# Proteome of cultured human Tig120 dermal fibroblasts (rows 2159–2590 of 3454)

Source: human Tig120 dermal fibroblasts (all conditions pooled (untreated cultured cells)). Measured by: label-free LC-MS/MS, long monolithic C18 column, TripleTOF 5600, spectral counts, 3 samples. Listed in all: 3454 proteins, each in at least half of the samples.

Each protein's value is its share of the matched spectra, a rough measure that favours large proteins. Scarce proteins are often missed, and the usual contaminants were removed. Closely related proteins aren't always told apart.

Rank,Gene,Accession,Share (ppm),Seen in
2159,AGL,P35573,70,3/3
2160,IMPA1,P29218,70,3/3
2161,ACY1,Q03154,70,2/3
2162,RPA2,P15927,70,3/3
2163,GABARAP,O95166,69,3/3
2164,YARS2,Q9Y2Z4,69,3/3
2165,WDR26,Q9H7D7,68,3/3
2166,RPE,Q96AT9,68,3/3
2167,MTCH1,Q9NZJ7,68,3/3
2168,MICOS13,Q5XKP0,68,3/3
2169,RIDA,P52758,68,3/3
2170,RPL22L1,Q6P5R6,68,3/3
2171,EDC4,Q6P2E9,68,3/3
2172,GOLGA5,Q8TBA6,68,3/3
2173,PELO,Q9BRX2,68,3/3
2174,LAMA4,Q16363,68,3/3
2175,MTREX,P42285,67,3/3
2176,OCC1,Q8TAD7,67,3/3
2177,PPP1R21,Q6ZMI0,67,3/3
2178,PPID,Q08752,67,3/3
2179,MYL9,P24844,67,3/3
2180,COX7C,P15954,67,3/3
2181,TTN,Q8WZ42,67,3/3
2182,FKBP11,Q9NYL4,67,3/3
2183,NCS1,P62166,67,3/3
2184,SELENOF,O60613,67,3/3
2185,SRSF2,Q01130,67,3/3
2186,AKAP11,Q9UKA4,67,3/3
2187,OCIAD1,Q9NX40,67,3/3
2188,ABHD11,Q8NFV4,67,3/3
2189,NDUFS8,O00217,67,3/3
2190,TIMM9,Q9Y5J7,67,3/3
2191,ELOC,Q15369,67,3/3
2192,SRP9,P49458,67,3/3
2193,EPG5,Q9HCE0,67,3/3
2194,C11orf68,Q9H3H3,67,3/3
2195,FAU,P62861,67,3/3
2196,CSTF3,Q12996,67,3/3
2197,ERGIC2,Q96RQ1,67,3/3
2198,DDX24,Q9GZR7,67,3/3
2199,DCBLD2,Q96PD2,67,3/3
2200,HDAC1,Q13547,67,3/3
2201,CASK,O14936,67,3/3
2202,PITPNA,Q00169,67,3/3
2203,CARHSP1,Q9Y2V2,67,3/3
2204,ADPRS,Q9NX46,67,3/3
2205,GK,P32189,67,3/3
2206,TMEM33,P57088,67,3/3
2207,NUP153,P49790,66,3/3
2208,CCDC124,Q96CT7,66,3/3
2209,BPNT1,O95861,66,3/3
2210,AMDHD2,Q9Y303,66,3/3
2211,TMEM59,Q9BXS4,66,3/3
2212,SCD,O00767,66,3/3
2213,HMBS,P08397,66,3/3
2214,MAP4K4,O95819,66,3/3
2215,MCM2,P49736,66,3/3
2216,WDR11,Q9BZH6,66,3/3
2217,SPCS3,P61009,66,3/3
2218,TCEA1,P23193,66,3/3
2219,RIPOR1,Q6ZS17,66,3/3
2220,NOP2,P46087,66,3/3
2221,EML4,Q9HC35,66,3/3
2222,MAP2K1,Q02750,66,3/3
2223,TPRG1L,Q5T0D9,66,3/3
2224,PDCD4,Q53EL6,66,3/3
2225,TOP2A,P11388,66,3/3
2226,MCM5,P33992,66,3/3
2227,GGCX,P38435,66,3/3
2228,TUBA4A,P68366,66,3/3
2229,OSBP,P22059,66,3/3
2230,IFIT5,Q13325,66,3/3
2231,ADAM10,O14672,66,3/3
2232,SUMO3,P55854,66,3/3
2233,MON2,Q7Z3U7,66,3/3
2234,BLMH,Q13867,66,3/3
2235,ARSB,P15848,66,3/3
2236,MRPS22,P82650,66,3/3
2237,SLC12A9,Q9BXP2,66,3/3
2238,ANTXR2,P58335,66,3/3
2239,PAIP1,Q9H074,66,3/3
2240,PTPN1,P18031,66,3/3
2241,IFI35,P80217,66,3/3
2242,RRP9,O43818,65,3/3
2243,MRPL1,Q9BYD6,65,3/3
2244,ACADSB,P45954,65,3/3
2245,MRPL37,Q9BZE1,65,3/3
2246,CSTF2,P33240,65,3/3
2247,PPP1R12C,Q9BZL4,65,3/3
2248,NUP214,P35658,65,3/3
2249,FBLIM1,Q8WUP2,65,3/3
2250,STX4,Q12846,65,3/3
2251,SLC27A1,Q6PCB7,65,3/3
2252,ATP6AP2,O75787,65,3/3
2253,AP1S1,P61966,64,3/3
2254,SCAMP1,O15126,64,3/3
2255,TRIM4,Q9C037,64,3/3
2256,SRSF9,Q13242,64,3/3
2257,GNA13,Q14344,63,3/3
2258,COPZ2,Q9P299,63,3/3
2259,STUB1,Q9UNE7,62,3/3
2260,POLR2C,P19387,62,3/3
2261,PDE12,Q6L8Q7,62,3/3
2262,MPDU1,O75352,62,3/3
2263,SERINC1,Q9NRX5,62,3/3
2264,MEMO1,Q9Y316,62,3/3
2265,YBX3,P16989,62,3/3
2266,DNAJC9,Q8WXX5,62,3/3
2267,TMCO1,Q9UM00,62,3/3
2268,TSPAN3,O60637,62,3/3
2269,COG6,Q9Y2V7,62,3/3
2270,TMEM87B,Q96K49,62,3/3
2271,AKR1C3,P42330,62,3/3
2272,RAB8B,Q92930,62,3/3
2273,BCAR1,P56945,62,3/3
2274,COMMD2,Q86X83,61,3/3
2275,MBNL1,Q9NR56,61,3/3
2276,LSM1,O15116,61,3/3
2277,MSH2,P43246,61,3/3
2278,MRPL4,Q9BYD3,61,3/3
2279,KIF13A,Q9H1H9,61,3/3
2280,NDUFB5,O43674,61,3/3
2281,CCDC93,Q567U6,61,3/3
2282,LYPLA2,O95372,61,3/3
2283,SNRNP40,Q96DI7,61,3/3
2284,NT5DC1,Q5TFE4,61,3/3
2285,NUMB,P49757,61,3/3
2286,RTN3,O95197,61,3/3
2287,VKORC1,Q9BQB6,61,3/3
2288,TMEM30A,Q9NV96,61,3/3
2289,GREM1,O60565,61,3/3
2290,TMEM109,Q9BVC6,61,3/3
2291,NDRG3,Q9UGV2,61,3/3
2292,UCHL5,Q9Y5K5,61,3/3
2293,EMC7,Q9NPA0,60,3/3
2294,DAG1,Q14118,60,3/3
2295,UAP1L1,Q3KQV9,60,3/3
2296,PIGK,Q92643,60,3/3
2297,RRS1,Q15050,60,3/3
2298,PPP6R3,Q5H9R7,60,3/3
2299,TMEM165,Q9HC07,60,3/3
2300,MRPL23,Q16540,60,3/3
2301,TMEM200A,Q86VY9,60,3/3
2302,ZFR,Q96KR1,60,3/3
2303,MRPL19,P49406,60,3/3
2304,RAPH1,Q70E73,60,3/3
2305,SLC9A1,P19634,60,3/3
2306,PAWR,Q96IZ0,60,3/3
2307,PLXND1,Q9Y4D7,60,3/3
2308,FAM3C,Q92520,60,3/3
2309,MOB1A,Q9H8S9,60,3/3
2310,GTPBP4,Q9BZE4,60,3/3
2311,TIMP3,P35625,60,3/3
2312,JPT1,Q9UK76,60,3/3
2313,TOP1,P11387,60,3/3
2314,PRPF40A,O75400,60,3/3
2315,UBA5,Q9GZZ9,60,3/3
2316,AGPAT3,Q9NRZ7,60,3/3
2317,CLDN11,O75508,60,3/3
2318,FNDC3A,Q9Y2H6,60,3/3
2319,RIC8A,Q9NPQ8,60,3/3
2320,SRSF5,Q13243,60,3/3
2321,BAIAP2,Q9UQB8,60,3/3
2322,OGT,O15294,60,3/3
2323,GRPEL1,Q9HAV7,60,3/3
2324,PTK2,Q05397,60,3/3
2325,IFIT3,O14879,60,3/3
2326,PSIP1,O75475,60,3/3
2327,ACP2,P11117,60,3/3
2328,PSMB8,P28062,60,3/3
2329,CALCOCO2,Q13137,60,3/3
2330,WASL,O00401,60,3/3
2331,BLOC1S2,Q6QNY1,60,2/3
2332,MCCC2,Q9HCC0,59,3/3
2333,STRN3,Q13033,59,3/3
2334,TMBIM1,Q969X1,59,3/3
2335,TRIP10,Q15642,59,3/3
2336,GALNS,P34059,59,3/3
2337,TOMM34,Q15785,59,3/3
2338,PROCR,Q9UNN8,59,3/3
2339,HEATR1,Q9H583,59,3/3
2340,RBM3,P98179,59,3/3
2341,DNMBP,Q6XZF7,59,3/3
2342,SLIRP,Q9GZT3,59,3/3
2343,TIGAR,Q9NQ88,59,3/3
2344,ACAD11,Q709F0,59,3/3
2345,SAP18,O00422,59,3/3
2346,LSM6,P62312,59,3/3
2347,AP2S1,P53680,58,3/3
2348,STK10,O94804,58,3/3
2349,PC,P11498,58,3/3
2350,CYRIB,Q9NUQ9,58,3/3
2351,PDPR,Q8NCN5,58,3/3
2352,SF3B6,Q9Y3B4,57,3/3
2353,SMARCC2,Q8TAQ2,57,3/3
2354,ITCH,Q96J02,57,3/3
2355,ZRANB2,O95218,57,3/3
2356,ACTR10,Q9NZ32,57,3/3
2357,DOCK5,Q9H7D0,56,3/3
2358,STBD1,O95210,56,3/3
2359,HCCS,P53701,56,3/3
2360,NDUFS4,O43181,56,3/3
2361,MTA2,O94776,56,3/3
2362,METTL9,Q9H1A3,56,3/3
2363,GMPR2,Q9P2T1,56,3/3
2364,LBR,Q14739,56,3/3
2365,ELOVL1,Q9BW60,56,3/3
2366,HEATR5A,Q86XA9,56,3/3
2367,SNX27,Q96L92,56,3/3
2368,CPT2,P23786,56,3/3
2369,NEMF,O60524,56,3/3
2370,BROX,Q5VW32,56,3/3
2371,NAA10,P41227,56,3/3
2372,LMAN2L,Q9H0V9,56,3/3
2373,TRMT112,Q9UI30,56,3/3
2374,TRIM22,Q8IYM9,56,3/3
2375,IFT27,Q9BW83,55,3/3
2376,LOXL4,Q96JB6,55,3/3
2377,PPIL3,Q9H2H8,55,3/3
2378,CBFB,Q13951,55,3/3
2379,RAB4A,P20338,55,3/3
2380,RPS28,P62857,55,3/3
2381,PODXL,O00592,55,3/3
2382,DGLUCY,Q7Z3D6,55,3/3
2383,LRRFIP2,Q9Y608,55,3/3
2384,SELENOM,Q8WWX9,55,3/3
2385,FAM98B,Q52LJ0,55,3/3
2386,NFU1,Q9UMS0,55,3/3
2387,MAPK14,Q16539,55,3/3
2388,DHRS1,Q96LJ7,55,3/3
2389,EIF2B3,Q9NR50,55,3/3
2390,MTX1,Q13505,55,3/3
2391,PPT1,P50897,55,3/3
2392,NDUFA12,Q9UI09,55,3/3
2393,ARMC10,Q8N2F6,55,3/3
2394,ZFPL1,O95159,55,3/3
2395,GSDMD,P57764,55,3/3
2396,TAP1,Q03518,55,3/3
2397,BAG5,Q9UL15,55,3/3
2398,FABP5,Q01469,55,3/3
2399,MICU2,Q8IYU8,55,3/3
2400,GNB4,Q9HAV0,55,3/3
2401,FAHD2B,Q6P2I3,55,3/3
2402,MOB4,Q9Y3A3,55,3/3
2403,TUBGCP3,Q96CW5,55,3/3
2404,TMEM106B,Q9NUM4,55,3/3
2405,MRPS27,Q92552,55,3/3
2406,CFAP20,Q9Y6A4,55,3/3
2407,RETREG3,Q86VR2,55,3/3
2408,CD99L2,Q8TCZ2,55,3/3
2409,MAT2B,Q9NZL9,55,3/3
2410,DCUN1D1,Q96GG9,55,3/3
2411,GLRX5,Q86SX6,54,3/3
2412,METTL13,Q8N6R0,54,3/3
2413,IPO11,Q9UI26,54,3/3
2414,NDUFB11,Q9NX14,54,3/3
2415,PIP4P2,Q8N4L2,54,3/3
2416,COMMD10,Q9Y6G5,54,3/3
2417,AKT1S1,Q96B36,54,3/3
2418,CTSC,P53634,54,3/3
2419,TRAM1,Q15629,54,3/3
2420,TOR1B,O14657,54,3/3
2421,TRIP12,Q14669,54,3/3
2422,C12orf57,Q99622,54,3/3
2423,CBX1,P83916,54,3/3
2424,HCFC1,P51610,54,3/3
2425,VPS50,Q96JG6,54,3/3
2426,TIMM8A,O60220,54,3/3
2427,CC2D1A,Q6P1N0,54,3/3
2428,CDS2,O95674,54,3/3
2429,NT5C,Q8TCD5,54,3/3
2430,GOLGA7,Q7Z5G4,54,3/3
2431,NUP188,Q5SRE5,54,3/3
2432,BRI3,O95415,54,3/3
2433,ALG5,Q9Y673,53,3/3
2434,YIPF5,Q969M3,53,3/3
2435,SDC4,P31431,53,3/3
2436,NUP54,Q7Z3B4,53,3/3
2437,DIS3,Q9Y2L1,53,3/3
2438,VPS4A,Q9UN37,53,3/3
2439,MRPL28,Q13084,53,3/3
2440,FBXO7,Q9Y3I1,53,3/3
2441,NDUFS5,O43920,53,3/3
2442,THUMPD1,Q9NXG2,53,3/3
2443,OGA,O60502,53,3/3
2444,RASA3,Q14644,53,3/3
2445,CERT1,Q9Y5P4,53,3/3
2446,CLASP1,Q7Z460,53,3/3
2447,PDS5B,Q9NTI5,53,3/3
2448,MRPS23,Q9Y3D9,53,3/3
2449,EFR3A,Q14156,53,3/3
2450,CLNS1A,P54105,53,3/3
2451,NAPRT,Q6XQN6,53,3/3
2452,TBL1XR1,Q9BZK7,53,3/3
2453,HIP1,O00291,53,3/3
2454,NASP,P49321,52,2/3
2455,DIAPH2,O60879,51,3/3
2456,RABL6,Q3YEC7,51,3/3
2457,TPMT,P51580,51,3/3
2458,ACSF2,Q96CM8,51,2/3
2459,STK38,Q15208,51,3/3
2460,RER1,O15258,51,3/3
2461,PNN,Q9H307,50,3/3
2462,NUP107,P57740,50,3/3
2463,SLC27A4,Q6P1M0,50,3/3
2464,RPTOR,Q8N122,50,3/3
2465,ANKHD1,Q8IWZ3,50,3/3
2466,RAB35,Q15286,50,3/3
2467,IFT25,Q9Y547,50,3/3
2468,PLSCR3,Q9NRY6,50,3/3
2469,CCN1,O00622,50,3/3
2470,APOO,Q9BUR5,50,3/3
2471,NUP88,Q99567,50,3/3
2472,ASMTL,O95671,50,3/3
2473,IGFBP7,Q16270,50,3/3
2474,SNX4,O95219,50,3/3
2475,SCAMP4,Q969E2,49,3/3
2476,LPIN1,Q14693,49,3/3
2477,NCDN,Q9UBB6,49,3/3
2478,NFS1,Q9Y697,49,3/3
2479,PIN1,Q13526,49,3/3
2480,PGAM5,Q96HS1,49,3/3
2481,PWP1,Q13610,49,3/3
2482,CORO2B,Q9UQ03,49,3/3
2483,PRPSAP2,O60256,49,3/3
2484,EWSR1,Q01844,49,3/3
2485,PLXNA1,Q9UIW2,49,3/3
2486,TM9SF1,O15321,49,3/3
2487,FADS2,O95864,49,3/3
2488,BCAP29,Q9UHQ4,49,3/3
2489,RNMT,O43148,49,3/3
2490,ARL2,P36404,49,3/3
2491,MRPL50,Q8N5N7,49,3/3
2492,PHF5A,Q7RTV0,49,3/3
2493,TCERG1,O14776,49,3/3
2494,UBE3A,Q05086,49,3/3
2495,WDR18,Q9BV38,49,3/3
2496,SORD,Q00796,49,3/3
2497,UBL5,Q9BZL1,49,3/3
2498,COA3,Q9Y2R0,49,3/3
2499,MRPS9,P82933,49,3/3
2500,SDF2,Q99470,49,3/3
2501,COX6C,P09669,49,3/3
2502,LSM7,Q9UK45,49,3/3
2503,PEX14,O75381,49,3/3
2504,GOLGA1,Q92805,49,3/3
2505,TRMT10C,Q7L0Y3,49,3/3
2506,PRKCA,P17252,49,3/3
2507,MTSS2,Q765P7,49,3/3
2508,PXK,Q7Z7A4,49,3/3
2509,YAP1,P46937,49,3/3
2510,BRK1,Q8WUW1,49,3/3
2511,SLC30A7,Q8NEW0,49,3/3
2512,ARIH1,Q9Y4X5,49,3/3
2513,ARHGEF10,O15013,49,3/3
2514,DRG2,P55039,49,3/3
2515,MRPL46,Q9H2W6,49,3/3
2516,TSC2,P49815,49,3/3
2517,ARL8A,Q96BM9,49,3/3
2518,ARMCX1,Q9P291,49,3/3
2519,QPCTL,Q9NXS2,49,3/3
2520,NUP98,P52948,49,3/3
2521,EPB41L3,Q9Y2J2,49,3/3
2522,TBC1D9B,Q66K14,49,3/3
2523,TRAPPC3,O43617,49,3/3
2524,NDUFC2,O95298,49,3/3
2525,NAGA,P17050,49,3/3
2526,SEPTIN10,Q9P0V9,49,3/3
2527,NDUFS6,O75380,49,3/3
2528,SETD3,Q86TU7,49,3/3
2529,PPL,O60437,49,3/3
2530,DNMT1,P26358,49,3/3
2531,STX5,Q13190,49,3/3
2532,MRPL39,Q9NYK5,49,2/3
2533,DOCK10,Q96BY6,48,3/3
2534,SPCS1,Q9Y6A9,48,3/3
2535,ALDH1A1,P00352,48,3/3
2536,TIA1,P31483,48,3/3
2537,RBBP7,Q16576,48,3/3
2538,SUPT5H,O00267,48,3/3
2539,RAP1A,P62834,48,3/3
2540,LEMD3,Q9Y2U8,48,3/3
2541,DARS2,Q6PI48,48,3/3
2542,PPM1A,P35813,48,3/3
2543,MFSD1,Q9H3U5,48,3/3
2544,UMPS,P11172,48,3/3
2545,GNAI1,P63096,48,3/3
2546,SLC25A4,P12235,48,3/3
2547,NT5DC2,Q9H857,48,3/3
2548,Q6ZSR9,Q6ZSR9,48,3/3
2549,YES1,P07947,48,3/3
2550,DYNLT1,P63172,48,3/3
2551,KDSR,Q06136,48,3/3
2552,FHIP2A,Q5W0V3,48,3/3
2553,RABAC1,Q9UI14,48,3/3
2554,RPL35,P42766,48,3/3
2555,TCEAL3,Q969E4,48,3/3
2556,ERAP2,Q6P179,48,3/3
2557,MRPS16,Q9Y3D3,48,3/3
2558,QKI,Q96PU8,48,3/3
2559,TRIP13,Q15645,48,3/3
2560,CAMK1,Q14012,48,3/3
2561,NPM3,O75607,48,3/3
2562,CCPG1,Q9ULG6,48,3/3
2563,GALM,Q96C23,48,3/3
2564,METAP1,P53582,48,3/3
2565,CYGB,Q8WWM9,48,3/3
2566,NOLC1,Q14978,48,3/3
2567,GATD1,Q8NB37,48,3/3
2568,PRKAB1,Q9Y478,48,3/3
2569,BICD2,Q8TD16,48,3/3
2570,DLG1,Q12959,48,3/3
2571,VPS37B,Q9H9H4,48,3/3
2572,GGA1,Q9UJY5,48,3/3
2573,ANO6,Q4KMQ2,48,3/3
2574,ABCF3,Q9NUQ8,48,3/3
2575,SYNE3,Q6ZMZ3,48,3/3
2576,TKFC,Q3LXA3,48,3/3
2577,YLPM1,P49750,47,2/3
2578,BICC1,Q9H694,47,3/3
2579,CCDC50,Q8IVM0,47,3/3
2580,SH3BP4,Q9P0V3,47,3/3
2581,INPP1,P49441,47,3/3
2582,EHHADH,Q08426,47,3/3
2583,AKT1,P31749,47,3/3
2584,SCIN,Q9Y6U3,47,3/3
2585,TRADD,Q15628,47,3/3
2586,PKN2,Q16513,47,3/3
2587,DNPH1,O43598,47,3/3
2588,RWDD1,Q9H446,47,2/3
2589,PRPS2,P11908,47,2/3
2590,SORBS3,O60504,47,3/3